Title: Amuc_0581 (Meso-diaminopimelate D-dehydrogenase), Akkermansia muciniphila

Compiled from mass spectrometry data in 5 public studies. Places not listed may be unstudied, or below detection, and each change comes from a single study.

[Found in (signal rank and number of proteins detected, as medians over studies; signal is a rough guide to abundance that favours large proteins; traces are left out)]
• cultured cells | no. 120 of 710 (3 studies, 100 to 150)
• feces (Mus musculus with Bacteroides caecimuris with Akkermansia muciniphila) | no. 500 of 3900 (1 study)

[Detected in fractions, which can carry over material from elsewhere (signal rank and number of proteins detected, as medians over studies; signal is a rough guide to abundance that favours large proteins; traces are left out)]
• cultured cells, EV-free supernatant | no. 67 of 1000 (1 study)

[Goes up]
• feces of gnotobiotic mice colonized with Bacteroides caecimuris; added Akkermansia muciniphila vs Bacteroides caecimuris alone, in control mice: quantified only in wild type, +Akkermansia (n=6)
• feces of gnotobiotic mice colonized with Bacteroides caecimuris; added Akkermansia muciniphila vs Bacteroides caecimuris alone, in Hsp60-deleted mice: quantified only in Hsp60 deletion, +Akkermansia (n=6)

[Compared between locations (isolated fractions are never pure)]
• secreted fractions of Akkermansia muciniphila culture medium; extracellular vesicles vs EV-free supernatant: 31x lower (n=3)